**RAB21, member RAS oncogene family (RAB21), Chlorocebus sabaeus**

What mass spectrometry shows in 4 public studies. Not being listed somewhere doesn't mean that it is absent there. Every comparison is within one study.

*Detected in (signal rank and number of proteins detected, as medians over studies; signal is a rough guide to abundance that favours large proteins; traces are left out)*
* COS-7 cells	no. 1100 of 7900 (1 study)
* Vero E6 cells (Chlorocebus sabaeus with Severe acute respiratory syndrome coronavirus 2)	no. 1200 of 4300 (3 studies, 970 to 1200)
* Vero E6 cells	no. 1800 of 4000 (1 study)